Title: Proteins in conditioned medium of unpolarised wild-type mouse bone marrow-derived macrophages (rows 1–301 of 1205)

Macrophages were differentiated from the bone marrow of wild-type mice and kept unpolarised (M0). Proteins were then collected from their culture medium. They serve as the baseline for comparison with inflammatory (M1) and alternatively activated (M2) macrophages in a study of c-Rel in fibrosis.

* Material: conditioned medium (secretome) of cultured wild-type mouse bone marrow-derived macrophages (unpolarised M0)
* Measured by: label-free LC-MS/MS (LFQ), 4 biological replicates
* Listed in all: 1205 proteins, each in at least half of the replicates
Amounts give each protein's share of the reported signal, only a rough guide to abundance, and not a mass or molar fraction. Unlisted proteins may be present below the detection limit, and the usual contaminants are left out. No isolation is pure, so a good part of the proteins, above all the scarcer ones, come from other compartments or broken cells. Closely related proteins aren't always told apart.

Actb: 11%, known location: cytoplasm and cytoskeleton; Eno1: 3.1%, known location: cytoplasm and cell membrane; Pkm: 3%, known location: cytoplasm and nucleus; Aldoa: 2.9%, known location: cytoplasm and myofibril; Pgk1: 2.8%, known location: cytoplasm and cytosol; Prdx1: 2.5%, known location: cytoplasm; Ppia: 2.3%, known location: cytoplasm and secreted; Ldha: 2.2%, known location: cytoplasm; Lcp1: 1.8%, known location: cytoplasm and cytoskeleton; Pgd: 1.6%, known location: cytoplasm; Tkt: 1.6%; Lyz2: 1.5%, known location: secreted; Gpi: 1.5%, known location: cytoplasm and secreted; Hspa8: 1.5%, known location: cytoplasm and melanosome; Msn: 1.4%, known location: cell membrane and cytoplasm; Akr1a1: 1.2%, known location: cytoplasm and cytosol; Anxa5: 1.2%; Tpi1: 1.1%, known location: cytoplasm; Cfl1: 1%, known location: nucleus and cytoplasm.
Ctsb: 0.99%, known location: lysosome and melanosome; Taldo1: 0.97%, known location: nucleus and cytoplasm; Flna: 0.92%, known location: cytoplasm and cell cortex; Pgam1: 0.91%; S100a4: 0.86%, known location: secreted and nucleus; Ctsd: 0.85%, known location: lysosome and melanosome; Lgals1: 0.83%, known location: secreted and extracellular space; Cap1: 0.81%, known location: cell membrane; Eef1a1: 0.8%, known location: cytoplasm and nucleus; Ckb: 0.8%, known location: cytoplasm and cytosol; Vim: 0.77%, known location: cytoplasm and cytoskeleton; Myh9: 0.74%, known location: cytoplasm and cytoskeleton; Wdr1: 0.74%, known location: cytoplasm and cytoskeleton; Pfn1: 0.72%, known location: cytoplasm and cytoskeleton; Eef2: 0.66%, known location: cytoplasm and nucleus; Calr: 0.57%, known location: endoplasmic reticulum and cytoplasm; Cltc: 0.56%, known location: cytoplasmic vesicle membrane and membrane; Hspa5: 0.55%, known location: endoplasmic reticulum and melanosome; Ywhaz: 0.55%, known location: cytoplasm and melanosome.
Gdi2: 0.52%, known location: cytoplasm and membrane; Blvrb: 0.51%, known location: cytoplasm; Lgals3: 0.5%, known location: cytoplasm and nucleus; Prdx4: 0.48%, known location: cytoplasm and endoplasmic reticulum; Pdia3: 0.47%, known location: endoplasmic reticulum and melanosome; Ywhag: 0.45%, known location: cytoplasm and cytosol; Cotl1: 0.44%, known location: cytoplasm and cytoskeleton; Hsp90ab1: 0.44%, known location: cytoplasm and melanosome; Arhgdia: 0.41%, known location: cytoplasm; Cndp2: 0.41%, known location: cytoplasm; Ywhae: 0.4%, known location: nucleus and cytoplasm; Ywhah: 0.4%, known location: cytoplasm; Tubb4b: 0.4%, known location: cytoplasm and cytoskeleton; Anxa2: 0.39%, known location: secreted and extracellular space; Anxa1: 0.38%, known location: nucleus and cytoplasm; Actr3: 0.38%, known location: cytoplasm and cytoskeleton; Gusb: 0.36%, known location: lysosome and endoplasmic reticulum; Gsn: 0.36%, known location: cytoplasm and cytoskeleton; Idh1: 0.36%, known location: cytoplasm and cytosol.
Rack1: 0.32%, known location: cell membrane and cytoplasm; Actn4: 0.31%, known location: nucleus and cytoplasm; Tpm3: 0.31%, known location: cytoplasm and cytoskeleton; Gapdh: 0.31%, known location: cytoplasm and cytosol; Vcp: 0.3%, known location: cytoplasm and cytosol; P4hb: 0.3%, known location: endoplasmic reticulum and melanosome; Fth1: 0.3%, known location: cytoplasm and cytoplasmic vesicle; Capg: 0.3%, known location: nucleus and cytoplasm; Cct3: 0.29%, known location: cytoplasm; Rps27a/Uba52/Ubb/…: 0.29%, known location: cytoplasm and nucleus; Mdh2: 0.28%, known location: mitochondrion; Serpinb6: 0.27%, known location: cytoplasm; Ftl1: 0.27%, known location: cytoplasm and cytoplasmic vesicle; Pnp: 0.26%, known location: cytoplasm; Arpc1b: 0.26%, known location: cytoplasm and cytoskeleton; Esd: 0.25%, known location: cytoplasm and cytoplasmic vesicle; Hspa4: 0.25%, known location: cytoplasm; Anxa3: 0.25%; Tpt1: 0.23%, known location: cytoplasm.
Nme1: 0.23%, known location: cytoplasm and nucleus; Acly: 0.22%, known location: cytoplasm and cytosol; Arpc2: 0.22%, known location: cytoplasm and cytoskeleton; Rnh1: 0.21%, known location: cytoplasm and nucleus; Coro1a: 0.21%, known location: cytoplasm and cytoskeleton; Iqgap1: 0.2%, known location: cell membrane and nucleus; Mdh1: 0.2%, known location: cytoplasm and cytosol; Tln1: 0.2%, known location: cell projection and ruffle membrane; Hexb: 0.2%, known location: lysosome and cytoplasmic vesicle; Actr2: 0.2%, known location: cytoplasm and cytoskeleton; Pcna: 0.19%, known location: nucleus; Dsp: 0.19%, known location: cell junction and desmosome; Gstm1: 0.19%, known location: cytoplasm; Eif4a1: 0.19%, known location: cytoplasm and perinuclear region; Lpl: 0.18%, known location: cell membrane and secreted; Plec: 0.18%, known location: cytoplasm and cytoskeleton; Cat: 0.18%, known location: peroxisome; Psma7: 0.17%, known location: cytoplasm and nucleus; Psma6: 0.17%, known location: cytoplasm and nucleus.
Psma1: 0.16%, known location: cytoplasm and nucleus; Atp6v1a: 0.16%, known location: cytoplasm and cytosol; Psmb4: 0.16%, known location: cytoplasm and nucleus; Pdxk: 0.16%, known location: cytoplasm and cytosol; Akr1b1: 0.16%, known location: cytoplasm; Rnpep: 0.16%, known location: secreted; Actn1: 0.16%, known location: cytoplasm and cytoskeleton; Psmb1: 0.15%, known location: cytoplasm and nucleus; Ncl: 0.15%, known location: nucleus and nucleolus; Dpysl2: 0.14%, known location: cytoplasm and cytosol; Lasp1: 0.14%, known location: cytoplasm and cell cortex; Hnrnpa2b1: 0.14%, known location: nucleus and nucleoplasm; Ctsz: 0.14%, known location: lysosome; G6pdx: 0.14%, known location: cytoplasm and cytosol; Capzb: 0.14%, known location: cytoplasm and cytoskeleton; Tubb5: 0.13%, known location: cytoplasm and cytoskeleton; Prdx6: 0.13%, known location: cytoplasm and lysosome; Ctsl: 0.13%, known location: lysosome and apical cell membrane; Pa2g4: 0.13%, known location: cytoplasm and nucleus.
Nme2: 0.13%, known location: cytoplasm and cell projection; Rpsa: 0.13%, known location: cell membrane and cytoplasm; Aco2: 0.13%, known location: mitochondrion; Txnrd1: 0.13%, known location: cytoplasm; Hsp90b1: 0.13%, known location: endoplasmic reticulum and sarcoplasmic reticulum lumen; Got2: 0.13%, known location: mitochondrion and cell membrane; Sh3bgrl3: 0.12%, known location: cytoplasm and cytosol; Arhgdib: 0.12%, known location: cytoplasm and cytosol; Psma4: 0.12%, known location: cytoplasm and nucleus; Pebp1: 0.12%, known location: cytoplasm; Ptgr1: 0.11%, known location: cytoplasm; Jup: 0.11%, known location: cell junction and adherens junction; Man2b1: 0.11%, known location: lysosome; Eif5a: 0.11%, known location: cytoplasm and nucleus; Txn: 0.11%, known location: nucleus and cytoplasm; Fabp5: 0.11%, known location: cytoplasm and nucleus; Arpc4: 0.1%, known location: cytoplasm and cytoskeleton; Clic1: 0.1%, known location: nucleus and cytoplasm; Apoe: 0.1%, known location: secreted and extracellular space.
Arpc3: 0.1%, known location: cytoplasm and cytoskeleton; Uba1: 0.1%, known location: cytoplasm and mitochondrion; Got1: 0.099%, known location: cytoplasm; Cmpk1: 0.099%, known location: nucleus and cytoplasm; Blvra: 0.098%, known location: cytoplasm and cytosol; Ywhab: 0.098%, known location: cytoplasm and melanosome; Rps3: 0.098%, known location: cytoplasm and nucleus; Dpp3: 0.098%, known location: cytoplasm and cytosol; Hsp90aa1: 0.098%, known location: nucleus and cytoplasm; Cstb: 0.097%, known location: cytoplasm; Psmb8: 0.096%, known location: cytoplasm and nucleus; Gsr: 0.096%, known location: mitochondrion and cytoplasm; Mif: 0.094%, known location: secreted and cytoplasm; S100a6: 0.094%, known location: nucleus and cytoplasm; Calm3/Calm2/Calm1: 0.094%, known location: cytoplasm and cytoskeleton; Hexa: 0.094%, known location: lysosome; Atic: 0.093%, known location: cytoplasm and cytosol; Psma5: 0.091%, known location: cytoplasm and nucleus; Lmna: 0.091%, known location: nucleus and nucleoplasm.
Psma2: 0.09%, known location: cytoplasm and nucleus; Akr1b8: 0.09%, known location: cytoplasm; Capza2: 0.089%; Psmb3: 0.088%, known location: cytoplasm and nucleus; Psma3: 0.087%, known location: cytoplasm and nucleus; Eef1g: 0.087%; Prep: 0.087%, known location: cytoplasm; Hk3: 0.087%; Atp6v1b2: 0.085%, known location: apical cell membrane and melanosome; Hmgb2: 0.085%, known location: nucleus and chromosome; Rps3a: 0.084%, known location: cytoplasm and nucleus; Rpl10a: 0.084%, known location: cytoplasm; Coro1c: 0.084%, known location: cell membrane and cell projection; Tagln2: 0.083%; Nampt: 0.082%, known location: nucleus and cytoplasm; Ctss: 0.082%, known location: lysosome and secreted; Sh3bgrl: 0.081%, known location: cytoplasm and cytosol; Hcls1: 0.081%, known location: mitochondrion; Hprt1: 0.08%, known location: cytoplasm.
Cct8: 0.08%, known location: cytoplasm and cytoskeleton; Psmb6: 0.08%, known location: cytoplasm and nucleus; Park7: 0.078%, known location: cell membrane and cytoplasm; Hmgb1: 0.078%, known location: nucleus and cytoplasm; Gnpda1: 0.077%, known location: cytoplasm; Lta4h: 0.077%, known location: cytoplasm; Hnrnpa3: 0.077%, known location: nucleus; Ptpn6: 0.077%, known location: cytoplasm and nucleus; Myl6: 0.074%; Ran: 0.074%, known location: nucleus and cytoplasm; Arpc5: 0.074%, known location: cytoplasm and cytoskeleton; Mvp: 0.073%, known location: cytoplasm and nucleus; Blmh: 0.073%, known location: cytoplasm and cytoplasmic granule; Cct2: 0.072%, known location: cytoplasm; Ppib: 0.072%, known location: endoplasmic reticulum and melanosome; Mmp12: 0.072%, known location: secreted and extracellular space; Ywhaq: 0.071%, known location: cytoplasm; Ctsa: 0.07%, known location: lysosome; Adss1: 0.07%, known location: cytoplasm and membrane.
Prdx2: 0.068%, known location: cytoplasm; Clic4: 0.068%, known location: cytoplasm and cytoskeleton; Ctsc: 0.065%, known location: lysosome; Fasn: 0.065%, known location: cytoplasm and melanosome; Uap1l1: 0.065%; Pgls: 0.065%, known location: cytoplasm; Hnrnpa1: 0.065%, known location: nucleus and cytoplasm; Tcp1: 0.063%, known location: cytoplasm and cytosol; Tpp2: 0.063%, known location: cytoplasm and nucleus; Ptma: 0.063%, known location: nucleus; Vps35: 0.062%, known location: cytoplasm and membrane; Rpl5: 0.061%, known location: cytoplasm and nucleus; Pabpc1: 0.061%, known location: cytoplasm and stress granule; Ybx1: 0.061%, known location: cytoplasm and nucleus; Rps8: 0.061%, known location: cytoplasm and membrane; Rbm3: 0.059%, known location: nucleus and cytoplasm; Adss2: 0.059%, known location: cytoplasm and mitochondrion; Ahcy: 0.058%, known location: cytoplasm and melanosome; Cs: 0.058%, known location: mitochondrion.
Rpl12: 0.058%, known location: cytoplasm; Actg1: 0.058%, known location: cytoplasm and cytoskeleton; Tpm4: 0.057%, known location: cytoplasm and cytoskeleton; C1qc: 0.057%, known location: secreted and cell surface; Pgm1: 0.056%, known location: cytoplasm; Cct6a: 0.056%, known location: cytoplasm; Prdx5: 0.056%, known location: mitochondrion and cytoplasm; Xdh: 0.056%, known location: cytoplasm and peroxisome; Cct4: 0.055%, known location: cytoplasm and melanosome; Qdpr: 0.055%; F13a1: 0.055%, known location: cytoplasm and secreted; Tgm2: 0.055%, known location: cytoplasm and cytosol; Psmb7: 0.055%, known location: cytoplasm and nucleus; Pdia4: 0.055%, known location: endoplasmic reticulum and melanosome; Adh5: 0.054%, known location: cytoplasm; Rps2: 0.054%, known location: cytoplasm and nucleus; Cct5: 0.053%, known location: cytoplasm and cytoskeleton; Npm1: 0.053%, known location: nucleus and nucleolus; Set: 0.053%, known location: cytoplasm and cytosol.
Rps4x: 0.052%, known location: cytoplasm and nucleus; Gpnmb: 0.052%, known location: cell membrane and melanosome membrane; Niban2: 0.052%, known location: cytoplasm and cytosol; Psmb2: 0.052%, known location: cytoplasm and nucleus; Dbi: 0.052%, known location: endoplasmic reticulum and Golgi; Snd1: 0.051%, known location: cytoplasm and nucleus; Npepps: 0.05%, known location: cytoplasm and cytosol; Fkbp1a: 0.048%, known location: cytoplasm and cytosol; Glud1: 0.047%, known location: mitochondrion and endoplasmic reticulum; Kpnb1: 0.047%, known location: cytoplasm and nucleus; Vat1: 0.047%, known location: cytoplasm and mitochondrion; Sptbn1: 0.046%, known location: cytoplasm and cytoskeleton; Cfp: 0.046%, known location: secreted; Gns: 0.046%, known location: lysosome; Cct7: 0.046%, known location: cytoplasm; Rpl14: 0.046%, known location: cytoplasm; Psat1: 0.046%; Dync1h1: 0.046%, known location: cytoplasm and cytoskeleton; Oxct1: 0.045%, known location: mitochondrion.
Ganab: 0.045%, known location: endoplasmic reticulum and Golgi; Anp32a: 0.044%, known location: nucleus and cytoplasm; Hnrnpu: 0.044%, known location: nucleus and chromosome; Aldh9a1: 0.044%, known location: cytoplasm and cytosol; Rplp0: 0.044%, known location: nucleus and cytoplasm; Ppp2r1a: 0.044%, known location: cytoplasm and nucleus; Hnrnpk: 0.044%, known location: cytoplasm and nucleus; Rpl7: 0.043%, known location: cytoplasm; Ddb1: 0.043%, known location: cytoplasm and nucleus; Pygb: 0.043%; Apeh: 0.043%, known location: cytoplasm; Efhd2: 0.043%, known location: membrane raft; Capza1: 0.042%, known location: cytoplasm and cytoskeleton; Pygl: 0.042%, known location: cytoplasm and cytosol; Gsto1: 0.042%, known location: cytoplasm and cytosol; Rpl4: 0.042%, known location: cytoplasm; Ube2d3/Ube2d2: 0.042%, known location: cell membrane and endosome membrane; Cst3: 0.041%, known location: secreted; Cyrib: 0.041%, known location: membrane and mitochondrion.
Rps11: 0.041%, known location: cytoplasm and nucleus; Anxa4: 0.04%, known location: zymogen granule membrane; B2m: 0.04%, known location: secreted; Rpl30: 0.04%, known location: cytoplasm; Ostf1: 0.04%, known location: cytoplasm; Vps26a: 0.039%, known location: cytoplasm and endosome membrane; Dpp7: 0.039%, known location: lysosome and cytoplasmic vesicle; Apex1: 0.038%, known location: nucleus and nucleolus; Ipo5: 0.038%, known location: cytoplasm and nucleus; Rps16: 0.038%, known location: cytoplasm and nucleus; C1qb: 0.038%, known location: secreted and cell surface; H4c1: 0.037%, known location: nucleus and chromosome; Mtpn: 0.037%, known location: cytoplasm and nucleus; Eef1d: 0.037%, known location: nucleus; Hspd1: 0.037%, known location: mitochondrion; Mrc1: 0.036%, known location: endosome membrane and cell membrane; Rps13: 0.036%, known location: cytoplasm and nucleus; Sod2: 0.036%, known location: mitochondrion; Rpl3: 0.035%, known location: nucleus and nucleolus.
Tars1: 0.035%, known location: cytoplasm; Rpl7a: 0.035%, known location: cytoplasm; Rtn4: 0.035%, known location: endoplasmic reticulum and cell membrane; Eif3b: 0.035%, known location: cytoplasm and stress granule; Hnrnpab: 0.034%, known location: nucleus and cytoplasm; Pitpna: 0.034%, known location: cytoplasm and nucleus; Lsp1: 0.033%, known location: cell membrane; Txnl1: 0.033%, known location: cytoplasm and nucleus; Lrp1: 0.033%, known location: cell membrane and membrane; Fus: 0.033%, known location: nucleus; Erp29: 0.033%, known location: endoplasmic reticulum and melanosome; Rac1/Rac3: 0.033%, known location: cell membrane and melanosome; S100a9: 0.032%, known location: secreted and cytoplasm; Glb1: 0.032%, known location: lysosome; Rps9: 0.032%, known location: cytoplasm and nucleus; Ddx39b: 0.032%, known location: nucleus and cytoplasm.

Actin and glycolytic enzymes (enolase, pyruvate kinase, aldolase A, PGK1, LDHA) dominate. This indicates that much of the protein in the medium is released cytosol rather than classically secreted. Lysozyme, cathepsins B and D, galectins and plastin-2 reflect the macrophage identity of the cultures.